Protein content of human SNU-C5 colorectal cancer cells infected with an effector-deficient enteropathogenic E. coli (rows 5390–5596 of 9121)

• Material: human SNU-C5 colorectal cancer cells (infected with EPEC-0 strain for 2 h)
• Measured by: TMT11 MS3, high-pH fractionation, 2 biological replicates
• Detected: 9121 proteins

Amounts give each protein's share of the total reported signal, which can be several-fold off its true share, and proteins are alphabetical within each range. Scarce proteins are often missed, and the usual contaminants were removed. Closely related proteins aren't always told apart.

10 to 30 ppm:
{"symbol": "AGPAT2", "accession": "O15120", "name": "1-acyl-sn-glycerol-3-phosphate acyltransferase beta", "organism": "Homo sapiens"}
{"symbol": "AKTIP", "accession": "Q9H8T0", "name": "AKT-interacting protein", "organism": "Homo sapiens"}
{"symbol": "ALDH1A2", "accession": "O94788", "name": "Retinal dehydrogenase 2", "organism": "Homo sapiens"}
{"symbol": "AMFR", "accession": "Q9UKV5", "name": "E3 ubiquitin-protein ligase AMFR", "organism": "Homo sapiens"}
{"symbol": "AP1S3", "accession": "Q96PC3", "name": "AP-1 complex subunit sigma-3", "organism": "Homo sapiens"}
{"symbol": "AP4E1", "accession": "Q9UPM8", "name": "AP-4 complex subunit epsilon-1", "organism": "Homo sapiens"}
{"symbol": "aroA", "accession": "P0A6D3", "name": "3-phosphoshikimate 1-carboxyvinyltransferase", "organism": "Escherichia coli"}
{"symbol": "aroK", "accession": "P0A6D7", "name": "Shikimate kinase 1", "organism": "Escherichia coli"}
{"symbol": "artI", "accession": "P30859", "name": "Putative ABC transporter arginine-binding protein 2", "organism": "Escherichia coli"}
{"symbol": "ATXN7L3B", "accession": "Q96GX2", "name": "Ataxin-7-like protein 3B", "organism": "Homo sapiens"}
{"symbol": "B2M", "accession": "P61769", "name": "Beta-2-microglobulin", "organism": "Homo sapiens"}
{"symbol": "bamB", "accession": "P77774", "name": "Outer membrane protein assembly factor BamB", "organism": "Escherichia coli"}
{"symbol": "bfpA", "accession": "P33553", "name": "Major structural subunit of bundle-forming pilus", "organism": "Escherichia coli"}
{"symbol": "BORCS5", "accession": "Q969J3", "name": "BLOC-1-related complex subunit 5", "organism": "Homo sapiens"}
{"symbol": "BSPRY", "accession": "Q5W0U4", "name": "B box and SPRY domain-containing protein", "organism": "Homo sapiens"}
{"symbol": "BTN2A1", "accession": "Q7KYR7", "name": "Butyrophilin subfamily 2 member A1", "organism": "Homo sapiens"}
{"symbol": "C14orf119", "accession": "Q9NWQ9", "name": "Uncharacterized protein C14orf119", "organism": "Homo sapiens"}
{"symbol": "C15orf40", "accession": "Q8WUR7", "name": "UPF0235 protein C15orf40", "organism": "Homo sapiens"}
{"symbol": "C1GALT1", "accession": "Q9NS00", "name": "Glycoprotein-N-acetylgalactosamine 3-beta-galactosyltransferase 1", "organism": "Homo sapiens"}
{"symbol": "C1orf174", "accession": "Q8IYL3", "name": "UPF0688 protein C1orf174", "organism": "Homo sapiens"}
{"symbol": "C2orf69", "accession": "Q8N8R5", "name": "Mitochondrial protein C2orf69", "organism": "Homo sapiens"}
{"symbol": "C9orf72", "accession": "Q96LT7", "name": "Guanine nucleotide exchange factor C9orf72", "organism": "Homo sapiens"}
{"symbol": "can", "accession": "P61517", "name": "Carbonic anhydrase 2", "organism": "Escherichia coli"}
{"symbol": "CASKIN2", "accession": "Q8WXE0", "name": "Caskin-2", "organism": "Homo sapiens"}
{"symbol": "CCNL1", "accession": "Q9UK58", "name": "Cyclin-L1", "organism": "Homo sapiens"}
{"symbol": "CD276", "accession": "Q5ZPR3", "name": "CD276 antigen", "organism": "Homo sapiens"}
{"symbol": "CD40", "accession": "P25942", "name": "Tumor necrosis factor receptor superfamily member 5", "organism": "Homo sapiens"}
{"symbol": "CDA", "accession": "P32320", "name": "Cytidine deaminase", "organism": "Homo sapiens"}
{"symbol": "CEP170B", "accession": "Q9Y4F5", "name": "Centrosomal protein of 170 kDa protein B", "organism": "Homo sapiens"}
{"symbol": "CHID1", "accession": "Q9BWS9", "name": "Chitinase domain-containing protein 1", "organism": "Homo sapiens"}
{"symbol": "CHURC1", "accession": "Q8WUH1", "name": "Protein Churchill", "organism": "Homo sapiens"}
{"symbol": "CIAO2A", "accession": "Q9H5X1", "name": "Cytosolic iron-sulfur assembly component 2A", "organism": "Homo sapiens"}
{"symbol": "CLDN3", "accession": "O15551", "name": "Claudin-3", "organism": "Homo sapiens"}
{"symbol": "clpA", "accession": "P0ABH9", "name": "ATP-dependent Clp protease ATP-binding subunit ClpA", "organism": "Escherichia coli"}
{"symbol": "CMC1", "accession": "Q7Z7K0", "name": "COX assembly mitochondrial protein homolog", "organism": "Homo sapiens"}
{"symbol": "COA1", "accession": "Q9GZY4", "name": "Cytochrome c oxidase assembly factor 1 homolog", "organism": "Homo sapiens"}
{"symbol": "CREB1", "accession": "P16220", "name": "Cyclic AMP-responsive element-binding protein 1", "organism": "Homo sapiens"}
{"symbol": "CREBBP", "accession": "Q92793", "name": "CREB-binding protein", "organism": "Homo sapiens"}
{"symbol": "CRTC3", "accession": "Q6UUV7", "name": "CREB-regulated transcription coactivator 3", "organism": "Homo sapiens"}
{"symbol": "CSNK1E", "accession": "P49674", "name": "Casein kinase I isoform epsilon", "organism": "Homo sapiens"}
{"symbol": "CST6", "accession": "Q15828", "name": "Cystatin-M", "organism": "Homo sapiens"}
{"symbol": "DCAF11", "accession": "Q8TEB1", "name": "DDB1- and CUL4-associated factor 11", "organism": "Homo sapiens"}
{"symbol": "DCP2", "accession": "Q8IU60", "name": "m7GpppN-mRNA hydrolase", "organism": "Homo sapiens"}
{"symbol": "dcrB", "accession": "P0AEE1", "name": "Inner membrane lipoprotein DcrB", "organism": "Escherichia coli"}
{"symbol": "DHRS11", "accession": "Q6UWP2", "name": "Dehydrogenase/reductase SDR family member 11", "organism": "Homo sapiens"}
{"symbol": "DMXL2", "accession": "Q8TDJ6", "name": "DmX-like protein 2", "organism": "Homo sapiens"}
{"symbol": "DNAJC25", "accession": "Q9H1X3", "name": "DnaJ homolog subfamily C member 25", "organism": "Homo sapiens"}
{"symbol": "DYNLL2", "accession": "Q96FJ2", "name": "Dynein light chain 2, cytoplasmic", "organism": "Homo sapiens"}
{"symbol": "ERRFI1", "accession": "Q9UJM3", "name": "ERBB receptor feedback inhibitor 1", "organism": "Homo sapiens"}
{"symbol": "ESPL1", "accession": "Q14674", "name": "Separin", "organism": "Homo sapiens"}
{"symbol": "EYA3", "accession": "Q99504", "name": "Protein phosphatase EYA3", "organism": "Homo sapiens"}
{"symbol": "fabG", "accession": "P0AEK2", "name": "3-oxoacyl-[acyl-carrier-protein] reductase FabG", "organism": "Escherichia coli"}
{"symbol": "FAIM", "accession": "Q9NVQ4", "name": "Fas apoptotic inhibitory molecule 1", "organism": "Homo sapiens"}
{"symbol": "FAM204A", "accession": "Q9H8W3", "name": "Protein FAM204A", "organism": "Homo sapiens"}
{"symbol": "FAM210A", "accession": "Q96ND0", "name": "Protein FAM210A", "organism": "Homo sapiens"}
{"symbol": "FBP1", "accession": "P09467", "name": "Fructose-1,6-bisphosphatase 1", "organism": "Homo sapiens"}
{"symbol": "FNTB", "accession": "P49356", "name": "Protein farnesyltransferase subunit beta", "organism": "Homo sapiens"}
{"symbol": "GCAT", "accession": "O75600", "name": "2-amino-3-ketobutyrate coenzyme A ligase, mitochondrial", "organism": "Homo sapiens"}
{"symbol": "GLCE", "accession": "O94923", "name": "D-glucuronyl C5-epimerase", "organism": "Homo sapiens"}
{"symbol": "glmU", "accession": "P0ACC7", "name": "Bifunctional protein GlmU", "organism": "Escherichia coli"}
{"symbol": "GMNN", "accession": "O75496", "name": "Geminin", "organism": "Homo sapiens"}
{"symbol": "GOLGA1", "accession": "Q92805", "name": "Golgin subfamily A member 1", "organism": "Homo sapiens"}
{"symbol": "GORASP1", "accession": "Q9BQQ3", "name": "Golgi reassembly-stacking protein 1", "organism": "Homo sapiens"}
{"symbol": "GPCPD1", "accession": "Q9NPB8", "name": "Glycerophosphocholine phosphodiesterase GPCPD1", "organism": "Homo sapiens"}
{"symbol": "GPN3", "accession": "Q9UHW5", "name": "GPN-loop GTPase 3", "organism": "Homo sapiens"}
{"symbol": "grxD", "accession": "P0AC69", "name": "Glutaredoxin 4", "organism": "Escherichia coli"}
{"symbol": "GTF2A2", "accession": "P52657", "name": "Transcription initiation factor IIA subunit 2", "organism": "Homo sapiens"}
{"symbol": "guaC", "accession": "P60560", "name": "GMP reductase", "organism": "Escherichia coli"}
{"symbol": "H2AC21", "accession": "Q8IUE6", "name": "Histone H2A type 2-B", "organism": "Homo sapiens"}
{"symbol": "HINT3", "accession": "Q9NQE9", "name": "Adenosine 5'-monophosphoramidase HINT3", "organism": "Homo sapiens"}
{"symbol": "HPS6", "accession": "Q86YV9", "name": "BLOC-2 complex member HPS6", "organism": "Homo sapiens"}
{"symbol": "hslO", "accession": "P0A6Y5", "name": "33 kDa chaperonin", "organism": "Escherichia coli"}
{"symbol": "IFT46", "accession": "Q9NQC8", "name": "Intraflagellar transport protein 46 homolog", "organism": "Homo sapiens"}
{"symbol": "ilvD", "accession": "P05791", "name": "Dihydroxy-acid dehydratase", "organism": "Escherichia coli"}
{"symbol": "ING1", "accession": "Q9UK53", "name": "Inhibitor of growth protein 1", "organism": "Homo sapiens"}
{"symbol": "ING3", "accession": "Q9NXR8", "name": "Inhibitor of growth protein 3", "organism": "Homo sapiens"}
{"symbol": "IQGAP3", "accession": "Q86VI3", "name": "Ras GTPase-activating-like protein IQGAP3", "organism": "Homo sapiens"}
{"symbol": "KBTBD11", "accession": "O94819", "name": "Kelch repeat and BTB domain-containing protein 11", "organism": "Homo sapiens"}
{"symbol": "KIDINS220", "accession": "Q9ULH0", "name": "Kinase D-interacting substrate of 220 kDa", "organism": "Homo sapiens"}
{"symbol": "LAMA5", "accession": "O15230", "name": "Laminin subunit alpha-5", "organism": "Homo sapiens"}
{"symbol": "LAMTOR2", "accession": "Q9Y2Q5", "name": "Ragulator complex protein LAMTOR2", "organism": "Homo sapiens"}
{"symbol": "LATS1", "accession": "O95835", "name": "Serine/threonine-protein kinase LATS1", "organism": "Homo sapiens"}
{"symbol": "LCP1", "accession": "P13796", "name": "Plastin-2", "organism": "Homo sapiens"}
{"symbol": "lipA", "accession": "P60716", "name": "Lipoyl synthase", "organism": "Escherichia coli"}
{"symbol": "lrp", "accession": "P0ACJ0", "name": "Leucine-responsive regulatory protein", "organism": "Escherichia coli"}
{"symbol": "MAFK", "accession": "O60675", "name": "Transcription factor MafK", "organism": "Homo sapiens"}
{"symbol": "MAP4K3", "accession": "Q8IVH8", "name": "Mitogen-activated protein kinase kinase kinase kinase 3", "organism": "Homo sapiens"}
{"symbol": "MAU2", "accession": "Q9Y6X3", "name": "MAU2 chromatid cohesion factor homolog", "organism": "Homo sapiens"}
{"symbol": "MCRS1", "accession": "Q96EZ8", "name": "Microspherule protein 1", "organism": "Homo sapiens"}
{"symbol": "MED13L", "accession": "Q71F56", "name": "Mediator of RNA polymerase II transcription subunit 13-like", "organism": "Homo sapiens"}
{"symbol": "MED22", "accession": "Q15528", "name": "Mediator of RNA polymerase II transcription subunit 22", "organism": "Homo sapiens"}
{"symbol": "METTL18", "accession": "O95568", "name": "Histidine protein methyltransferase 1 homolog", "organism": "Homo sapiens"}
{"symbol": "MGAT5", "accession": "Q09328", "name": "Alpha-1,6-mannosylglycoprotein 6-beta-N-acetylglucosaminyltransferase A", "organism": "Homo sapiens"}
{"symbol": "MGLL", "accession": "Q99685", "name": "Monoglyceride lipase", "organism": "Homo sapiens"}
{"symbol": "MINDY3", "accession": "Q9H8M7", "name": "Ubiquitin carboxyl-terminal hydrolase MINDY-3", "organism": "Homo sapiens"}
{"symbol": "MPP7", "accession": "Q5T2T1", "name": "MAGUK p55 subfamily member 7", "organism": "Homo sapiens"}
{"symbol": "MRPL54", "accession": "Q6P161", "name": "Large ribosomal subunit protein mL54", "organism": "Homo sapiens"}
{"symbol": "MRS2", "accession": "Q9HD23", "name": "Magnesium transporter MRS2 homolog, mitochondrial", "organism": "Homo sapiens"}
{"symbol": "MRTFA", "accession": "Q969V6", "name": "Myocardin-related transcription factor A", "organism": "Homo sapiens"}
{"symbol": "MTO1", "accession": "Q9Y2Z2", "name": "5-taurinomethyluridine-[tRNA] synthase subunit MTO1, mitochondrial", "organism": "Homo sapiens"}
{"symbol": "MYADM", "accession": "Q96S97", "name": "Myeloid-associated differentiation marker", "organism": "Homo sapiens"}
{"symbol": "NAF1", "accession": "Q96HR8", "name": "H/ACA ribonucleoprotein complex non-core subunit NAF1", "organism": "Homo sapiens"}
{"symbol": "NDUFA11", "accession": "Q86Y39", "name": "NADH dehydrogenase [ubiquinone] 1 alpha subcomplex subunit 11", "organism": "Homo sapiens"}
{"symbol": "NDUFAF5", "accession": "Q5TEU4", "name": "Arginine-hydroxylase NDUFAF5, mitochondrial", "organism": "Homo sapiens"}
{"symbol": "NET1", "accession": "Q7Z628", "name": "Neuroepithelial cell-transforming gene 1 protein", "organism": "Homo sapiens"}
{"symbol": "NHLRC3", "accession": "Q5JS37", "name": "NHL repeat-containing protein 3", "organism": "Homo sapiens"}
{"symbol": "NHSL1", "accession": "Q5SYE7", "name": "NHS-like protein 1", "organism": "Homo sapiens"}
{"symbol": "NR2C2", "accession": "P49116", "name": "Nuclear receptor subfamily 2 group C member 2", "organism": "Homo sapiens"}
{"symbol": "nrdB", "accession": "P69924", "name": "Ribonucleoside-diphosphate reductase 1 subunit beta", "organism": "Escherichia coli"}
{"symbol": "NRM", "accession": "Q8IXM6", "name": "Nurim", "organism": "Homo sapiens"}
{"symbol": "orn", "accession": "P0A784", "name": "Oligoribonuclease", "organism": "Escherichia coli"}
{"symbol": "OSTM1", "accession": "Q86WC4", "name": "Osteopetrosis-associated transmembrane protein 1", "organism": "Homo sapiens"}
{"symbol": "PAN3", "accession": "Q58A45", "name": "PAN2-PAN3 deadenylation complex subunit PAN3", "organism": "Homo sapiens"}
{"symbol": "PANX1", "accession": "Q96RD7", "name": "Pannexin-1", "organism": "Homo sapiens"}
{"symbol": "PARL", "accession": "Q9H300", "name": "Presenilin-associated rhomboid-like protein, mitochondrial", "organism": "Homo sapiens"}
{"symbol": "PHF8", "accession": "Q9UPP1", "name": "Histone lysine demethylase PHF8", "organism": "Homo sapiens"}
{"symbol": "PHKA2", "accession": "P46019", "name": "Phosphorylase b kinase regulatory subunit alpha, liver isoform", "organism": "Homo sapiens"}
{"symbol": "PI4K2B", "accession": "Q8TCG2", "name": "Phosphatidylinositol 4-kinase type 2-beta", "organism": "Homo sapiens"}
{"symbol": "PIEZO1", "accession": "Q92508", "name": "Piezo-type mechanosensitive ion channel component 1", "organism": "Homo sapiens"}
{"symbol": "PIGO", "accession": "Q8TEQ8", "name": "GPI ethanolamine phosphate transferase 3, catalytic subunit", "organism": "Homo sapiens"}
{"symbol": "PIP5K1A", "accession": "Q99755", "name": "Phosphatidylinositol 4-phosphate 5-kinase type-1 alpha", "organism": "Homo sapiens"}
{"symbol": "PKP4", "accession": "Q99569", "name": "Plakophilin-4", "organism": "Homo sapiens"}
{"symbol": "PLPP2", "accession": "O43688", "name": "Phospholipid phosphatase 2", "organism": "Homo sapiens"}
{"symbol": "POGK", "accession": "Q9P215", "name": "Pogo transposable element with KRAB domain", "organism": "Homo sapiens"}
{"symbol": "POLK", "accession": "Q9UBT6", "name": "DNA polymerase kappa", "organism": "Homo sapiens"}
{"symbol": "PPP2CB", "accession": "P62714", "name": "Serine/threonine-protein phosphatase 2A catalytic subunit beta isoform", "organism": "Homo sapiens"}
{"symbol": "PPP3CB", "accession": "P16298", "name": "Serine/threonine-protein phosphatase 2B catalytic subunit beta isoform", "organism": "Homo sapiens"}
{"symbol": "prc", "accession": "P23865", "name": "Tail-specific protease", "organism": "Escherichia coli"}
{"symbol": "PROM1", "accession": "O43490", "name": "Prominin-1", "organism": "Homo sapiens"}
{"symbol": "PTPN3", "accession": "P26045", "name": "Tyrosine-protein phosphatase non-receptor type 3", "organism": "Homo sapiens"}
{"symbol": "PUM2", "accession": "Q8TB72", "name": "Pumilio homolog 2", "organism": "Homo sapiens"}
{"symbol": "RAB12", "accession": "Q6IQ22", "name": "Ras-related protein Rab-12", "organism": "Homo sapiens"}
{"symbol": "RAB2B", "accession": "Q8WUD1", "name": "Ras-related protein Rab-2B", "organism": "Homo sapiens"}
{"symbol": "rbsB", "accession": "P02925", "name": "Ribose import binding protein RbsB", "organism": "Escherichia coli"}
{"symbol": "RC3H1", "accession": "Q5TC82", "name": "Roquin-1", "organism": "Homo sapiens"}
{"symbol": "RCOR3", "accession": "Q9P2K3", "name": "REST corepressor 3", "organism": "Homo sapiens"}
{"symbol": "RGPD5", "accession": "Q99666", "name": "RANBP2-like and GRIP domain-containing protein 5/6", "organism": "Homo sapiens"}
{"symbol": "RHOC", "accession": "P08134", "name": "Rho-related GTP-binding protein RhoC", "organism": "Homo sapiens"}
{"symbol": "RIPOR1", "accession": "Q6ZS17", "name": "Rho family-interacting cell polarization regulator 1", "organism": "Homo sapiens"}
{"symbol": "rpiA", "accession": "P0A7Z0", "name": "Ribose-5-phosphate isomerase A", "organism": "Escherichia coli"}
{"symbol": "RPL26", "accession": "P61254", "name": "Large ribosomal subunit protein uL24", "organism": "Homo sapiens"}
{"symbol": "RPS27L", "accession": "Q71UM5", "name": "Ribosomal protein eS27-like", "organism": "Homo sapiens"}
{"symbol": "rsmH", "accession": "P60390", "name": "Ribosomal RNA small subunit methyltransferase H", "organism": "Escherichia coli"}
{"symbol": "RXRA", "accession": "P19793", "name": "Retinoic acid receptor RXR-alpha", "organism": "Homo sapiens"}
{"symbol": "SCRN3", "accession": "Q0VDG4", "name": "Secernin-3", "organism": "Homo sapiens"}
{"symbol": "secD", "accession": "P0AG90", "name": "Protein translocase subunit SecD", "organism": "Escherichia coli"}
{"symbol": "SFT2D3", "accession": "Q587I9", "name": "Vesicle transport protein SFT2C", "organism": "Homo sapiens"}
{"symbol": "SHOC2", "accession": "Q9UQ13", "name": "Leucine-rich repeat protein SHOC-2", "organism": "Homo sapiens"}
{"symbol": "SIL1", "accession": "Q9H173", "name": "Nucleotide exchange factor SIL1", "organism": "Homo sapiens"}
{"symbol": "SIPA1L1", "accession": "O43166", "name": "Signal-induced proliferation-associated 1-like protein 1", "organism": "Homo sapiens"}
{"symbol": "SKA2", "accession": "Q8WVK7", "name": "Spindle and kinetochore-associated protein 2", "organism": "Homo sapiens"}
{"symbol": "SKP2", "accession": "Q13309", "name": "S-phase kinase-associated protein 2", "organism": "Homo sapiens"}
{"symbol": "SLC30A7", "accession": "Q8NEW0", "name": "Zinc transporter 7", "organism": "Homo sapiens"}
{"symbol": "SLC4A7", "accession": "Q9Y6M7", "name": "Sodium bicarbonate cotransporter 3", "organism": "Homo sapiens"}
{"symbol": "SLC5A3", "accession": "P53794", "name": "Sodium/myo-inositol cotransporter", "organism": "Homo sapiens"}
{"symbol": "SLC6A6", "accession": "P31641", "name": "Sodium- and chloride-dependent taurine transporter", "organism": "Homo sapiens"}
{"symbol": "SLCO4A1", "accession": "Q96BD0", "name": "Solute carrier organic anion transporter family member 4A1", "organism": "Homo sapiens"}
{"symbol": "SMARCA1", "accession": "P28370", "name": "SWI/SNF-related matrix-associated actin-dependent regulator of chromatin subfamily A member 1", "organism": "Homo sapiens"}
{"symbol": "SMIM20", "accession": "Q8N5G0", "name": "Small integral membrane protein 20", "organism": "Homo sapiens"}
{"symbol": "sodB", "accession": "P0AGD3", "name": "Superoxide dismutase [Fe]", "organism": "Escherichia coli"}
{"symbol": "ssb", "accession": "P0AGE0", "name": "Single-stranded DNA-binding protein", "organism": "Escherichia coli"}
{"symbol": "ST7", "accession": "Q9NRC1", "name": "Suppressor of tumorigenicity 7 protein", "organism": "Homo sapiens"}
{"symbol": "STAMBPL1", "accession": "Q96FJ0", "name": "AMSH-like protease", "organism": "Homo sapiens"}
{"symbol": "STK11IP", "accession": "Q8N1F8", "name": "Serine/threonine-protein kinase 11-interacting protein", "organism": "Homo sapiens"}
{"symbol": "SYNE1", "accession": "Q8NF91", "name": "Nesprin-1", "organism": "Homo sapiens"}
{"symbol": "TAF3", "accession": "Q5VWG9", "name": "Transcription initiation factor TFIID subunit 3", "organism": "Homo sapiens"}
{"symbol": "TAF9B", "accession": "Q9HBM6", "name": "Transcription initiation factor TFIID subunit 9B", "organism": "Homo sapiens"}
{"symbol": "TAOK3", "accession": "Q9H2K8", "name": "Serine/threonine-protein kinase TAO3", "organism": "Homo sapiens"}
{"symbol": "tatA", "accession": "P69428", "name": "Sec-independent protein translocase protein TatA", "organism": "Escherichia coli"}
{"symbol": "TBC1D1", "accession": "Q86TI0", "name": "TBC1 domain family member 1", "organism": "Homo sapiens"}
{"symbol": "TBC1D22B", "accession": "Q9NU19", "name": "TBC1 domain family member 22B", "organism": "Homo sapiens"}
{"symbol": "TFAP2A", "accession": "P05549", "name": "Transcription factor AP-2-alpha", "organism": "Homo sapiens"}
{"symbol": "TFDP1", "accession": "Q14186", "name": "Transcription factor Dp-1", "organism": "Homo sapiens"}
{"symbol": "thrA", "accession": "P00561", "name": "Bifunctional aspartokinase/homoserine dehydrogenase 1", "organism": "Escherichia coli"}
{"symbol": "TLK1", "accession": "Q9UKI8", "name": "Serine/threonine-protein kinase tousled-like 1", "organism": "Homo sapiens"}
{"symbol": "tmaR", "accession": "P0A8M6", "name": "Pole-localizer protein TmaR", "organism": "Escherichia coli"}
{"symbol": "TMEM128", "accession": "Q5BJH2", "name": "Transmembrane protein 128", "organism": "Homo sapiens"}
{"symbol": "TMEM161B", "accession": "Q8NDZ6", "name": "Transmembrane protein 161B", "organism": "Homo sapiens"}
{"symbol": "TOB2", "accession": "Q14106", "name": "Protein Tob2", "organism": "Homo sapiens"}
{"symbol": "tolC", "accession": "P02930", "name": "Outer membrane protein TolC", "organism": "Escherichia coli"}
{"symbol": "TOR3A", "accession": "Q9H497", "name": "Torsin-3A", "organism": "Homo sapiens"}
{"symbol": "TRIM11", "accession": "Q96F44", "name": "E3 ubiquitin-protein ligase TRIM11", "organism": "Homo sapiens"}
{"symbol": "TRIM24", "accession": "O15164", "name": "Transcription intermediary factor 1-alpha", "organism": "Homo sapiens"}
{"symbol": "TRIM3", "accession": "O75382", "name": "Tripartite motif-containing protein 3", "organism": "Homo sapiens"}
{"symbol": "TRIM4", "accession": "Q9C037", "name": "E3 ubiquitin-protein ligase TRIM4", "organism": "Homo sapiens"}
{"symbol": "trpB", "accession": "P0A879", "name": "Tryptophan synthase beta chain", "organism": "Escherichia coli"}
{"symbol": "TTYH3", "accession": "Q9C0H2", "name": "Protein tweety homolog 3", "organism": "Homo sapiens"}
{"symbol": "TYW1", "accession": "Q9NV66", "name": "S-adenosyl-L-methionine-dependent tRNA 4-demethylwyosine synthase TYW1", "organism": "Homo sapiens"}
{"symbol": "UBE2B", "accession": "P63146", "name": "Ubiquitin-conjugating enzyme E2 B", "organism": "Homo sapiens"}
{"symbol": "UBE2D1", "accession": "P51668", "name": "Ubiquitin-conjugating enzyme E2 D1", "organism": "Homo sapiens"}
{"symbol": "UFM1", "accession": "P61960", "name": "Ubiquitin-fold modifier 1", "organism": "Homo sapiens"}
{"symbol": "UHRF2", "accession": "Q96PU4", "name": "E3 ubiquitin-protein ligase UHRF2", "organism": "Homo sapiens"}
{"symbol": "uspE", "accession": "P0AAC0", "name": "Universal stress protein E", "organism": "Escherichia coli"}
{"symbol": "uspF", "accession": "P37903", "name": "Universal stress protein F", "organism": "Escherichia coli"}
{"symbol": "VPS39", "accession": "Q96JC1", "name": "Vam6/Vps39-like protein", "organism": "Homo sapiens"}
{"symbol": "VPS72", "accession": "Q15906", "name": "Vacuolar protein sorting-associated protein 72 homolog", "organism": "Homo sapiens"}
{"symbol": "WASHC2C", "accession": "Q9Y4E1", "name": "WASH complex subunit 2C", "organism": "Homo sapiens"}
{"symbol": "WDR37", "accession": "Q9Y2I8", "name": "WD repeat-containing protein 37", "organism": "Homo sapiens"}
{"symbol": "WDR45", "accession": "Q9Y484", "name": "WD repeat domain phosphoinositide-interacting protein 4", "organism": "Homo sapiens"}
{"symbol": "WDR76", "accession": "Q9H967", "name": "WD repeat-containing protein 76", "organism": "Homo sapiens"}
{"symbol": "yfcZ", "accession": "P0AD33", "name": "UPF0381 protein YfcZ", "organism": "Escherichia coli"}
{"symbol": "ygiN", "accession": "P0ADU2", "name": "Probable quinol monooxygenase YgiN", "organism": "Escherichia coli"}
{"symbol": "ZCCHC3", "accession": "Q9NUD5", "name": "Zinc finger CCHC domain-containing protein 3", "organism": "Homo sapiens"}
{"symbol": "ZCCHC9", "accession": "Q8N567", "name": "Zinc finger CCHC domain-containing protein 9", "organism": "Homo sapiens"}
{"symbol": "ZFAND2B", "accession": "Q8WV99", "name": "AN1-type zinc finger protein 2B", "organism": "Homo sapiens"}
{"symbol": "ZKSCAN8", "accession": "Q15776", "name": "Zinc finger protein with KRAB and SCAN domains 8", "organism": "Homo sapiens"}
{"symbol": "ZNF180", "accession": "Q9UJW8", "name": "Zinc finger protein 180", "organism": "Homo sapiens"}